== Polar metabolites in human blood plasma from the control group of a Thai sepsis cohort (LC-MS positive mode, early eluting) ==

Plasma was collected from adults in a prospective infection cohort at a provincial hospital in northeastern Thailand, where melioidosis, infection with the soil bacterium Burkholderia pseudomallei, is a leading cause of sepsis. This page covers the study's control group. Metabolites were measured on a commercial untargeted platform using reversed-phase chromatography in positive ion mode, a method suited to amino acids, acylcarnitines and other polar basic compounds.

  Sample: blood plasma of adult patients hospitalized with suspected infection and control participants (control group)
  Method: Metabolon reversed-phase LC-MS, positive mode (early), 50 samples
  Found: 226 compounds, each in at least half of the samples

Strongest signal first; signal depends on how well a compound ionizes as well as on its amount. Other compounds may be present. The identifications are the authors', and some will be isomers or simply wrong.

Valine; Glutamine; Leucine; Proline; Isoleucine; Phenylalanine; Carnitine; Lysine; Alanine; Arginine; Creatinine; Tryptophan; Betaine; Creatine; Threonine; Ornithine; Urea.
Methionine; Tyrosine; Glutamic acid; CAR 2:0; Citrulline; Asparagine; Choline; Phosphate; Serine; Glycerophosphocholine; Stachydrine; Glycine; Hydroxyproline; 2-Aminobutyric acid; Caffeine; Taurine; Pipecolic acid.
N,N,N-Trimethyl-alanylproline betaine; N6-Methyllysine; Cysteinylglycine disulfide (tentative); 2-Piperidinone; Deoxycarnitine; gamma-Glutamylglutamine; CAR 3:0; 1-Methylhistidine; Homoarginine; Trigonelline; N6,N6,N6-Trimethyllysine; N6,N6-Dimethyllysine; Dimethylglycine; Kynurenine; Trimethylamine N-oxide; Hypoxanthine; CAR 4:0.
Prolylhydroxyproline; N-Methylproline; 5-Aminovaleric acid betaine; Tryptophan betaine; 3-Aminoisobutyric acid; Aspartic acid; Fructosyllysine; N1-Methyl-2-pyridone-5-carboxamide; Methionine sulfoxide; Ergothioneine; 2-Methylserine; S-Methylcysteine sulfoxide; beta-Alanine; Sarcosine; Thioproline; Guanidoacetic acid; 3-Hydroxystachydrine (tentative).
Cystine; N,N-Dimethylalanine; Theobromine; N1-Methyl-4-pyridone-3-carboxamide; Cysteine; CAR 5:0; gamma-Glutamylglycine; Glycerophosphoethanolamine; N-Acetylisoputreanine; N-Acetylglycine; 4-Acetamidobutanoic acid; Phosphocholine; Imidazolelactic acid; 1-Methyladenosine; 1-Methyl-4-imidazoleacetic acid; 7-Methylguanine; gamma-Glutamyllysine.
gamma-Glutamylvaline; 1-Methylnicotinamide; N-Acetylthreonine; gamma-Glutamylalanine; Cysteinylglycine disulfide; gamma-Glutamylthreonine; Methionine sulfone; S-Allylcysteine; Indole-3-carboxaldehyde; N-Acetylputrescine; 1-Methyl-5-imidazoleacetic acid; 5-Hydroxylysine; Theophylline; Cysteinylglycine; CAR 6:0; Alliin; Imidazolepropionic acid.
Phosphoethanolamine; Urocanic acid; N-Acetylneuraminic acid; 1-Ribosylimidazoleacetic acid (tentative); CAR 8:0;OH; N-Acetylarginine; Cysteine-glutathione disulfide; 2-Aminoheptanoic acid; Prolylglycine; Argininic acid (tentative); Dihydrothymine; N-Acetylcarnosine; N-Acetylglucosamine or N-Acetylgalactosamine; CAR 4:0;OH; Homostachydrine (tentative); CAR 5:0;DC; gamma-Glutamylleucine.
3-Hydroxyisovalerylcarnitine; Nicotinamide; gamma-Glutamylmethionine; gamma-Glutamylcitrulline (tentative); 1-Pyrroline-5-carboxylic acid; Hydroxyasparagine (tentative); Hydroxytrimethyllysine (tentative); Acetoacetic acid; 2-Oxoarginine (tentative); 3-Amino-2-piperidone; 2'-O-Methylcytidine; N1-Acetylspermidine; 2-Hydroxyglutaric acid; Phenylacetylcarnitine; N-Acetylaspartic acid; cis-Urocanic acid; gamma-Glutamylhistidine.
gamma-Glutamylglutamic acid; gamma-Glutamyltyrosine; 3-Ureidopropionic acid; 3-Methoxytyrosine; Glutamic acid 5-methyl ester; Succinylcarnitine; Formiminoglutamic acid; gamma-Carboxyglutamic acid; 2-Aminoadipic acid; gamma-Glutamylisoleucine (tentative); 1-Methylinosine; Imidazoleacetic acid; gamma-Glutamylphenylalanine; N-Acetylglutamic acid; N2,N2-Dimethylguanosine; Tiglylcarnitine; 4-Guanidinobutanoic acid.
5'-Methylthioadenosine; Picolinic acid; Quinolinic acid; 3-Hydroxybutyrylglycine (tentative); 4-Hydroxyglutamic acid; alpha-Amino-epsilon-caprolactam; Levulinoylcarnitine; Hypotaurine; 3-Methylglutarylcarnitine; CAR 6:0;DC; Glycerol 3-phosphate; N4-Acetylcytidine; Indoleacetylcarnitine (tentative); 5-(Galactosylhydroxy)lysine; N-Methylhydroxyproline (tentative); Levulinic acid; Pimeloylcarnitine or 3-Methyladipoylcarnitine.
Lanthionine; N-Acetylproline; N6-Carboxymethyllysine; Ectoine; AMP; Cystathionine; S-Carboxyethylcysteine; gamma-Glutamyl-epsilon-lysine; Methyl indole-3-acetate; Cyclo(Gly-Pro); CAR 8:0;DC; 7-Methylxanthine; Anthranilic acid; Adenine; N2-Acetyl-N6-methyllysine; S-Methylmethionine; N,N-Dimethyl-5-aminovaleric acid.
3-Methylcytidine; 3-Methylxanthine; Xanthurenic acid; N-Acetylcitrulline; CAR 6:0;OH; N-Formylkynurenine; Oxindole; 1-Methyluric acid; N-Acetyl-2-aminoadipic acid; N2-Acetyl-N6,N6-dimethyllysine; N-Acetylcadaverine; gamma-Glutamyl-2-aminobutyric acid; 2,3-Dihydroxypyridine; N-Acetylglucosaminylasparagine; N-Acetyl-1-methylhistidine (tentative); 3-Hydroxypyridine glucuronide; Dimethyl sulfone.
4-Hydroxyphenylacetoylcarnitine; Cytosine; Spermidine; gamma-Glutamyltryptophan; 3-Phosphoglyceric acid; Carboxyethyl-GABA; N-Acetylaspartylglutamic acid; Dimethylguanidino valeric acid (tentative); Cysteinesulfinic acid; N-Acetylkynurenine; Methylsuccinoylcarnitine; Nicotinic acid riboside; 7-Methyluric acid; N-Carbamoylalanine; Cytidine; 2-Oxindole-3-acetic acid; Valylleucine.
Carnosine; CAR 3:0;DC; (2-Butoxyethoxy)acetic acid; N-alpha-Acetylornithine; Glycerophosphoinositol (tentative).

Branched-chain amino acids, glutamine, proline, phenylalanine and carnitine lead the list, as expected for circulating amino acids and related small molecules. Diet-derived compounds such as caffeine, stachydrine and trigonelline also appear. Peak areas depend on how well each compound ionizes, so ranks are not a direct measure of concentration.